== Proteome of human HepG2 hepatoma cells (rows 1–326 of 7835) ==

Whole-cell lysate of the HepG2 human hepatocellular carcinoma line, digested with trypsin and LysC, fractionated by high-pH reversed-phase chromatography and analysed by label-free LC-MS/MS. HepG2 cells retain many hepatocyte functions, including the secretion of plasma proteins.

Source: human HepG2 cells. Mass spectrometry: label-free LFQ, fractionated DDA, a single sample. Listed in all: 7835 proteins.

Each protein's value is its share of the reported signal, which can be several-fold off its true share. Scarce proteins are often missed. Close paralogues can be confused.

HSPD1 (60 kDa heat shock protein, mitochondrial): 9900 ppm; ACTB (Actin, cytoplasmic 1): 8900 ppm; HSP90AB1 (Heat shock protein HSP 90-beta): 6500 ppm; KRT8 (Keratin, type II cytoskeletal 8): 6500 ppm; HSPA5 (Endoplasmic reticulum chaperone BiP): 6400 ppm; EEF1A1/EEF1A1P5 (Elongation factor 1-alpha 1): 6300 ppm; KRT18 (Keratin, type I cytoskeletal 18): 6200 ppm; HSP90B1 (Endoplasmin): 6100 ppm; FASN (Fatty acid synthase): 5900 ppm; TUBA1B (Tubulin alpha-1B chain): 5800 ppm; P4HB (Protein disulfide-isomerase): 5500 ppm; HSPA8 (Heat shock cognate 71 kDa protein): 5200 ppm.
SPTBN1 (Spectrin beta chain, non-erythrocytic 1): 4900 ppm; B4DR52 (Histone H2B): 4900 ppm; NCL (Nucleolin): 4800 ppm; ENO1 (Alpha-enolase): 4700 ppm; SPTAN1 (Spectrin alpha chain, non-erythrocytic 1): 4300 ppm; FLNB (Filamin-B): 4300 ppm; PRDX1 (Peroxiredoxin-1): 4100 ppm; PDIA3 (Protein disulfide-isomerase A3): 4000 ppm; H4C1 (Histone H4): 4000 ppm; GLUD1 (Glutamate dehydrogenase 1, mitochondrial): 3800 ppm; EEF2 (Elongation factor 2): 3700 ppm; H2AC18/H2AC20 (Histone H2A type 2-A): 3700 ppm.
DHRS2 (Dehydrogenase/reductase SDR family member 2, mitochondrial): 3600 ppm; TUBB4B (Tubulin beta-4B chain): 3600 ppm; PDIA4 (Protein disulfide-isomerase A4): 3500 ppm; HSPA9 (Stress-70 protein, mitochondrial): 3400 ppm; ATP5F1B (ATP synthase F(1) complex subunit beta, mitochondrial): 3400 ppm; FLNA (Filamin-A): 3400 ppm; PKM (Pyruvate kinase PKM): 3400 ppm; GAPDH (Glyceraldehyde-3-phosphate dehydrogenase): 3300 ppm; LRPPRC (Leucine-rich PPR motif-containing protein, mitochondrial): 3300 ppm; H1-2 (Histone H1.2): 3300 ppm; ALDOA (Fructose-bisphosphate aldolase A): 3300 ppm; AHNAK (Neuroblast differentiation-associated protein AHNAK): 3200 ppm.
HSP90AA1 (Heat shock protein HSP 90-alpha): 3200 ppm; LMNA (Prelamin-A/C): 3200 ppm; CALR (Calreticulin): 3200 ppm; ACTN4 (Alpha-actinin-4): 3100 ppm; PRKDC (DNA-dependent protein kinase catalytic subunit): 3100 ppm; ATP5F1A (ATP synthase F(1) complex subunit alpha, mitochondrial): 3000 ppm; HNRNPA2B1 (Heterogeneous nuclear ribonucleoproteins A2/B1): 3000 ppm; CANX (Calnexin): 2900 ppm; TPI1 (Triosephosphate isomerase): 2900 ppm; PEBP1 (Phosphatidylethanolamine-binding protein 1): 2900 ppm; LDHA (L-lactate dehydrogenase A chain): 2800 ppm; PGK1 (Phosphoglycerate kinase 1): 2700 ppm.
RRBP1 (Ribosome-binding protein 1): 2700 ppm; VCP (Transitional endoplasmic reticulum ATPase): 2700 ppm; HNRNPM (Heterogeneous nuclear ribonucleoprotein M): 2600 ppm; ATP1A1 (Sodium/potassium-transporting ATPase subunit alpha-1): 2600 ppm; ALDH1A1 (Aldehyde dehydrogenase 1A1): 2600 ppm; NME2 (Nucleoside diphosphate kinase B): 2600 ppm; DYNC1H1 (Cytoplasmic dynein 1 heavy chain 1): 2500 ppm; TUFM (Elongation factor Tu, mitochondrial): 2500 ppm; UGDH (UDP-glucose 6-dehydrogenase): 2400 ppm; HNRNPA1/HNRNPA1L2 (Heterogeneous nuclear ribonucleoprotein A1): 2400 ppm; HYOU1 (Hypoxia up-regulated protein 1): 2300 ppm; HNRPK (Heterogeneous nuclear ribonucleoprotein K): 2300 ppm.
PCK2 (Phosphoenolpyruvate carboxykinase [GTP], mitochondrial): 2300 ppm; HSPA1A/HSPA1B (Heat shock 70 kDa protein 1A): 2200 ppm; EML4 (Echinoderm microtubule-associated protein-like 4): 2200 ppm; NPM1 (Nucleophosmin): 2200 ppm; STIP1 (Stress-induced-phosphoprotein 1): 2200 ppm; PPIA (Peptidyl-prolyl cis-trans isomerase A): 2200 ppm; CLTC (Clathrin heavy chain 1): 2100 ppm; PDIA6 (Protein disulfide-isomerase A6): 2100 ppm; HNRNPC (Heterogeneous nuclear ribonucleoprotein C): 2100 ppm; RPN1 (Dolichyl-diphosphooligosaccharide--protein glycosyltransferase subunit 1): 2000 ppm; IDH1 (Isocitrate dehydrogenase [NADP] cytoplasmic): 2000 ppm; HNRNPU (Heterogeneous nuclear ribonucleoprotein U): 2000 ppm.
TKT (Transketolase): 2000 ppm; RPS27A (Ubiquitin-ribosomal protein eS31 fusion protein): 1900 ppm; SLC25A5 (ADP/ATP translocase 2): 1900 ppm; XRCC6 (X-ray repair cross-complementing protein 6): 1900 ppm; GANAB (Neutral alpha-glucosidase AB): 1800 ppm; YWHAE (14-3-3 protein epsilon): 1800 ppm; PLEC (Plectin): 1800 ppm; CFL1 (Cofilin-1): 1800 ppm; MDH2 (Malate dehydrogenase, mitochondrial): 1800 ppm; PPIB (Peptidyl-prolyl cis-trans isomerase B): 1800 ppm; XRCC5 (X-ray repair cross-complementing protein 5): 1700 ppm; RPS3 (Small ribosomal subunit protein uS3): 1700 ppm.
AHCY (Adenosylhomocysteinase): 1700 ppm; CLIC1 (Chloride intracellular channel protein 1): 1700 ppm; H3C15 (Histone H3.2): 1700 ppm; DHX9 (ATP-dependent RNA helicase A): 1700 ppm; PHB1 (Prohibitin 1): 1600 ppm; CSE1L (Exportin-2): 1600 ppm; ILF3 (Interleukin enhancer-binding factor 3): 1600 ppm; HNRNPR (Heterogeneous nuclear ribonucleoprotein R): 1600 ppm; CCT3 (T-complex protein 1 subunit gamma): 1600 ppm; CCT8 (T-complex protein 1 subunit theta): 1600 ppm; ANXA5 (Annexin A5): 1600 ppm; ALDH18A1 (Delta-1-pyrroline-5-carboxylate synthase): 1600 ppm.
DDX17 (Probable ATP-dependent RNA helicase DDX17): 1600 ppm; PRDX6 (Peroxiredoxin-6): 1600 ppm; VDAC1 (Non-selective voltage-gated ion channel VDAC1): 1500 ppm; HADHA (Trifunctional enzyme subunit alpha, mitochondrial): 1500 ppm; SNRNP200 (U5 small nuclear ribonucleoprotein 200 kDa helicase): 1500 ppm; RAN (GTP-binding nuclear protein Ran): 1500 ppm; PSAT1 (Phosphoserine aminotransferase): 1500 ppm; UTRN (Utrophin): 1500 ppm; RPS3A (Small ribosomal subunit protein eS1): 1500 ppm; LMNB1 (Lamin-B1): 1500 ppm; HSPE1 (10 kDa heat shock protein, mitochondrial): 1500 ppm; MTHFD1 (C-1-tetrahydrofolate synthase, cytoplasmic): 1500 ppm.
AKR1C3 (Aldo-keto reductase family 1 member C3): 1400 ppm; ATIC (Bifunctional purine biosynthesis protein ATIC): 1400 ppm; IGF2BP1 (Insulin-like growth factor 2 mRNA-binding protein 1): 1400 ppm; SHMT2 (Serine hydroxymethyltransferase, mitochondrial): 1400 ppm; PCBP1 (Poly(rC)-binding protein 1): 1400 ppm; CALU (Calumenin): 1400 ppm; DDX39B (Spliceosome RNA helicase DDX39B): 1400 ppm; EEF1G (Elongation factor 1-gamma): 1400 ppm; DSP (Desmoplakin): 1400 ppm; ACTN1 (Alpha-actinin-1): 1400 ppm; GOT2 (Aspartate aminotransferase, mitochondrial): 1400 ppm; SLC3A2 (Amino acid transporter heavy chain SLC3A2): 1400 ppm.
PSME1 (Proteasome activator complex subunit 1): 1300 ppm; HNRNPH1 (Heterogeneous nuclear ribonucleoprotein H): 1300 ppm; TUBB (Tubulin beta chain): 1300 ppm; RPL4 (Large ribosomal subunit protein uL4): 1300 ppm; GDI2 (Rab GDP dissociation inhibitor beta): 1300 ppm; MYH10 (Myosin-10): 1300 ppm; CCT2 (T-complex protein 1 subunit beta): 1300 ppm; RPL3 (Large ribosomal subunit protein uL3): 1300 ppm; CCT5 (T-complex protein 1 subunit epsilon): 1300 ppm; RPS4X (Small ribosomal subunit protein eS4, X isoform): 1300 ppm; PGAM1 (Phosphoglycerate mutase 1): 1300 ppm; PHGDH (D-3-phosphoglycerate dehydrogenase): 1300 ppm.
RPL6 (Large ribosomal subunit protein eL6): 1300 ppm; EPRS1 (Bifunctional glutamate/proline--tRNA ligase): 1300 ppm; HDLBP (Vigilin): 1300 ppm; UBA1 (Ubiquitin-like modifier-activating enzyme 1): 1200 ppm; CALM3/CALM2/CALM1 (Calmodulin-3): 1200 ppm; KPNB1 (Importin subunit beta-1): 1200 ppm; PFN1 (Profilin-1): 1200 ppm; HNRNPL (Heterogeneous nuclear ribonucleoprotein L): 1200 ppm; H1-0 (Histone H1.0): 1200 ppm; DKFZp686J1372 (Epididymis luminal protein 189): 1200 ppm; PARP1 (Poly [ADP-ribose] polymerase 1): 1200 ppm; PRKCSH (Glucosidase 2 subunit beta): 1200 ppm.
AKR1C2 (Aldo-keto reductase family 1 member C2): 1200 ppm; RPL13 (Large ribosomal subunit protein eL13): 1200 ppm; HSPE1-MOB4 (10 kDa heat shock protein, mitochondrial): 1100 ppm; EIF4A1 (Eukaryotic initiation factor 4A-I): 1100 ppm; CKAP4 (Cytoskeleton-associated protein 4): 1100 ppm; NONO (Non-POU domain-containing octamer-binding protein): 1100 ppm; KHSRP (Far upstream element-binding protein 2): 1100 ppm; HSPA4 (Heat shock 70 kDa protein 4): 1100 ppm; SSB (Lupus La protein): 1100 ppm; RPLP0 (Large ribosomal subunit protein uL10): 1100 ppm; CCT4 (T-complex protein 1 subunit delta): 1100 ppm; B4DKR1 (MICOS complex subunit MIC60): 1100 ppm.
TCP1 (T-complex protein 1 subunit alpha): 1100 ppm; YWHAZ (14-3-3 protein zeta/delta): 1100 ppm; ACLY (ATP-citrate synthase): 1100 ppm; HNRNPD (Heterogeneous nuclear ribonucleoprotein D0): 1100 ppm; SFPQ (Splicing factor, proline- and glutamine-rich): 1100 ppm; FABP1 (Fatty acid-binding protein, liver): 1100 ppm; HADHB (Trifunctional enzyme subunit beta, mitochondrial): 1100 ppm; PA2G4 (Proliferation-associated protein 2G4): 1100 ppm; RPL10A (Large ribosomal subunit protein uL1): 1100 ppm; CCT7 (T-complex protein 1 subunit eta): 1100 ppm; VARS1 (Valine--tRNA ligase): 1100 ppm; AARS1 (Alanine--tRNA ligase, cytoplasmic): 1100 ppm.
ACTC1/ACTA1 (Actin, alpha cardiac muscle 1): 1100 ppm; EEF1D (Elongation factor 1-delta): 1000 ppm; TLN1 (Talin-1): 1000 ppm; PRPF8 (Pre-mRNA-processing-splicing factor 8): 1000 ppm; VIL1 (Villin-1): 1000 ppm; GCN1 (Stalled ribosome sensor GCN1): 1000 ppm; TRIM28 (Transcription intermediary factor 1-beta): 1000 ppm; PRDX3 (Thioredoxin-dependent peroxide reductase, mitochondrial): 1000 ppm; POR (NADPH--cytochrome P450 reductase): 1000 ppm; SND1 (Staphylococcal nuclease domain-containing protein 1): 1000 ppm; CYB5R3 (NADH-cytochrome b5 reductase 3): 1000 ppm; FDXR (NADPH:adrenodoxin oxidoreductase, mitochondrial): 1000 ppm.
RPS2 (Small ribosomal subunit protein uS5): 1000 ppm; NOP56 (Nucleolar protein 56): 1000 ppm; VDAC2 (Non-selective voltage-gated ion channel VDAC2): 1000 ppm; RPL5 (Large ribosomal subunit protein uL18): 1000 ppm; EIF5A/EIF5AL1 (Eukaryotic translation initiation factor 5A-1): 1000 ppm; PABPC1/PABPC3 (Polyadenylate-binding protein 1): 1000 ppm; RPLP2 (Large ribosomal subunit protein P2): 1000 ppm; B4DVJ0 (Glucose-6-phosphate isomerase): 1000 ppm; TALDO1 (Transaldolase): 1000 ppm; RPL7 (Large ribosomal subunit protein uL30): 1000 ppm; PHB2 (Prohibitin-2): 1000 ppm; PARK7 (Parkinson disease protein 7): 990 ppm.
NPEPPS (Puromycin-sensitive aminopeptidase): 980 ppm; RPSA (Small ribosomal subunit protein uS2): 970 ppm; MATR3 (Matrin-3): 960 ppm; YARS1 (Tyrosine--tRNA ligase, cytoplasmic): 960 ppm; SERBP1 (SERPINE1 mRNA-binding protein 1): 960 ppm; SET (Protein SET): 950 ppm; TXNDC5 (Thioredoxin domain-containing protein 5): 950 ppm; RACK1 (Small ribosomal subunit protein RACK1): 950 ppm; FBL (rRNA 2'-O-methyltransferase fibrillarin): 950 ppm; DARS1 (Aspartate--tRNA ligase, cytoplasmic): 940 ppm; TRAP1 (Heat shock protein 75 kDa, mitochondrial): 940 ppm; RPS18 (Small ribosomal subunit protein uS13): 940 ppm.
APEX1 (DNA repair nuclease/redox regulator APEX1): 940 ppm; SOD2 (Superoxide dismutase [Mn], mitochondrial): 940 ppm; RPS8 (Small ribosomal subunit protein eS8): 930 ppm; CAP1 (Adenylyl cyclase-associated protein 1): 930 ppm; CS (Citrate synthase, mitochondrial): 930 ppm; GOT1 (Aspartate aminotransferase, cytoplasmic): 920 ppm; DPYSL2 (Dihydropyrimidinase-related protein 2): 920 ppm; CCT6A (T-complex protein 1 subunit zeta): 920 ppm; CTSD (Cathepsin D): 900 ppm; RPL12 (Large ribosomal subunit protein uL11): 900 ppm; GFPT1 (Glutamine--fructose-6-phosphate aminotransferase [isomerizing] 1): 900 ppm; GSTO1 (Glutathione S-transferase omega-1): 890 ppm.
RSL1D1 (Ribosomal L1 domain-containing protein 1): 890 ppm; ACAT1 (Acetyl-CoA acetyltransferase, mitochondrial): 890 ppm; RPS9 (Small ribosomal subunit protein uS4): 880 ppm; NASP (Nuclear autoantigenic sperm protein): 880 ppm; NUDC (Nuclear migration protein nudC): 880 ppm; COPA (Coatomer subunit alpha): 880 ppm; SERPINH1 (Serpin H1): 870 ppm; ADH5 (Alcohol dehydrogenase class-3): 860 ppm; ALDH2 (Aldehyde dehydrogenase, mitochondrial): 860 ppm; BSG (Basigin): 860 ppm; HNRNPA3 (Heterogeneous nuclear ribonucleoprotein A3): 850 ppm; ANXA4 (Annexin A4): 850 ppm.
ANP32A (Acidic leucine-rich nuclear phosphoprotein 32 family member A): 850 ppm; TOP1 (DNA topoisomerase 1): 850 ppm; UGGT1 (UDP-glucose:glycoprotein glucosyltransferase 1): 840 ppm; PRDX2 (Peroxiredoxin-2): 840 ppm; SF3B1 (Splicing factor 3B subunit 1): 840 ppm; PYCR1 (Pyrroline-5-carboxylate reductase 1, mitochondrial): 830 ppm; A0A384MTJ7 (aldehyde dehydrogenase (NAD(+))): 830 ppm; TPR (Nucleoprotein TPR): 830 ppm; MARS1 (Methionine--tRNA ligase, cytoplasmic): 830 ppm; RPL7A (Large ribosomal subunit protein eL8): 830 ppm; RARS1 (Arginine--tRNA ligase, cytoplasmic): 820 ppm; RPS6KA3 (Ribosomal protein S6 kinase alpha-3): 820 ppm.
TXN (Thioredoxin): 820 ppm; ANXA6 (Annexin): 820 ppm; RPL18 (Large ribosomal subunit protein eL18): 820 ppm; RPS25 (Small ribosomal subunit protein eS25): 820 ppm; RPL23A (Large ribosomal subunit protein uL23): 820 ppm; GARS1 (Glycine--tRNA ligase): 820 ppm; ETFA (Electron transfer flavoprotein subunit alpha, mitochondrial): 810 ppm; PSMD2 (26S proteasome non-ATPase regulatory subunit 2): 800 ppm; G6PD (Glucose-6-phosphate 1-dehydrogenase): 790 ppm; LMAN1 (Protein ERGIC-53): 790 ppm; MAP4 (Microtubule-associated protein): 790 ppm; RPS12 (Small ribosomal subunit protein eS12): 790 ppm.
NARS1 (Asparagine--tRNA ligase, cytoplasmic): 790 ppm; RPL11 (Large ribosomal subunit protein uL5): 780 ppm; CKB (Creatine kinase B-type): 780 ppm; RPS19 (Small ribosomal subunit protein eS19): 780 ppm; CTSB (Cathepsin B): 780 ppm; YBX1 (Y-box-binding protein 1): 780 ppm; UQCRC1 (Cytochrome b-c1 complex subunit 1, mitochondrial): 780 ppm; DBI (Acyl-CoA-binding protein): 780 ppm; LMNB2 (Lamin-B2): 770 ppm; KARS1 (Lysine--tRNA ligase): 770 ppm; ETFB (Electron transfer flavoprotein subunit beta): 770 ppm; ACSL3 (Fatty acid CoA ligase Acsl3): 770 ppm.
B4DE59 (cDNA FLJ60424, highly similar to Junction plakoglobin): 770 ppm; LRRC59 (Leucine-rich repeat-containing protein 59): 770 ppm; IMPDH2 (Inosine-5'-monophosphate dehydrogenase 2): 760 ppm; PGD (6-phosphogluconate dehydrogenase, decarboxylating): 760 ppm; LAP3 (Cytosol aminopeptidase): 760 ppm; WDR1 (WD repeat-containing protein 1): 760 ppm; FSCN1 (Fascin): 760 ppm; DPYSL5 (Dihydropyrimidinase-related protein 5): 760 ppm; ACO2 (Aconitate hydratase, mitochondrial): 760 ppm; SYNCRIP (Heterogeneous nuclear ribonucleoprotein Q): 750 ppm; KTN1 (Kinectin): 750 ppm; EIF4G1 (Eukaryotic translation initiation factor 4 gamma 1): 750 ppm.
RPS5 (Small ribosomal subunit protein uS7): 750 ppm; EIF3A (Eukaryotic translation initiation factor 3 subunit A): 750 ppm; IARS1 (Isoleucine--tRNA ligase, cytoplasmic): 740 ppm; RPL17 (Large ribosomal subunit protein uL22): 740 ppm; AK3 (GTP:AMP phosphotransferase AK3, mitochondrial): 740 ppm; EIF3B (Eukaryotic translation initiation factor 3 subunit B): 740 ppm; MDH1 (Malate dehydrogenase, cytoplasmic): 740 ppm; ERP29 (Endoplasmic reticulum resident protein 29): 730 ppm; MYH9 (Myosin-9): 730 ppm; IGF2R (Cation-independent mannose-6-phosphate receptor): 730 ppm; SUPT16H (FACT complex subunit SPT16): 730 ppm; PPA1 (Inorganic pyrophosphatase): 730 ppm.
EFTUD2 (116 kDa U5 small nuclear ribonucleoprotein component): 720 ppm; ATP2A2 (Sarcoplasmic/endoplasmic reticulum calcium ATPase 2): 720 ppm; ACADSB (Short/branched chain specific acyl-CoA dehydrogenase, mitochondrial): 710 ppm; DDX3X (ATP-dependent RNA helicase DDX3X): 710 ppm; A0A384MDZ8 (Alpha-aminoadipic semialdehyde dehydrogenase): 710 ppm; USP7 (Ubiquitin carboxyl-terminal hydrolase 7): 710 ppm; ARF1 (ADP-ribosylation factor 1): 710 ppm; FH (Fumarate hydratase, mitochondrial): 710 ppm; EEF1B2 (Elongation factor 1-beta): 700 ppm; FN1 (Fibronectin): 700 ppm; PRDX4 (Peroxiredoxin-4): 700 ppm; ALDH4A1 (Delta-1-pyrroline-5-carboxylate dehydrogenase, mitochondrial): 700 ppm.
EIF5B (Eukaryotic translation initiation factor 5B): 690 ppm; SRSF1 (Serine/arginine-rich splicing factor 1): 690 ppm; MACROH2A1 (Core histone macro-H2A.1): 690 ppm; SEC31A (Protein transport protein Sec31A): 690 ppm; YWHAB (14-3-3 protein beta/alpha): 690 ppm; RPL15 (Large ribosomal subunit protein eL15): 680 ppm; IQGAP1 (Ras GTPase-activating-like protein IQGAP1): 680 ppm; RPL8 (Large ribosomal subunit protein uL2): 680 ppm; ACAT2 (Acetyl-CoA acetyltransferase, cytosolic): 680 ppm; B2RDE8 (cDNA, FLJ96580, highly similar to Homo sapiens hepatoma-derived growth factor (high-mobility group protein 1-like) (HDGF), mRNA): 680 ppm; DDB1 (DNA damage-binding protein 1): 680 ppm; COPB1 (Coatomer subunit beta): 670 ppm.
DHX15 (ATP-dependent RNA helicase DHX15): 670 ppm; MARCKS (Myristoylated alanine-rich C-kinase substrate): 670 ppm; RANBP2 (E3 SUMO-protein ligase RanBP2): 670 ppm; PLIN2 (Perilipin-2): 670 ppm; C1QBP (Complement component 1 Q subcomponent-binding protein, mitochondrial): 670 ppm; DDX21 (Nucleolar RNA helicase 2): 670 ppm; NOP58 (Nucleolar protein 58): 660 ppm; UQCRC2 (Cytochrome b-c1 complex subunit 2, mitochondrial): 660 ppm; ACOT1 (Acyl-coenzyme A thioesterase 1): 660 ppm; PTBP1 (Polypyrimidine tract-binding protein 1): 660 ppm; ARHGDIA (Rho GDP-dissociation inhibitor 1): 650 ppm; UBE2N/UBE2NL (Ubiquitin-conjugating enzyme E2 N): 650 ppm.
DDOST (Dolichyl-diphosphooligosaccharide--protein glycosyltransferase 48 kDa subunit): 650 ppm; COPG1 (Coatomer subunit gamma-1): 650 ppm.

Endoplasmic reticulum chaperones and folding enzymes rank high (BiP, endoplasmin, P4HB, PDIA3, PDIA4, calreticulin, calnexin, RRBP1), reflecting the heavy secretory load of this liver-derived line. Mitochondrial enzymes such as glutamate dehydrogenase (GLUD1) and DHRS2 are also prominent, and fatty acid synthase is among the leading proteins. Plasma proteins are mostly exported into the medium, so their intracellular amounts understate how much the cells make.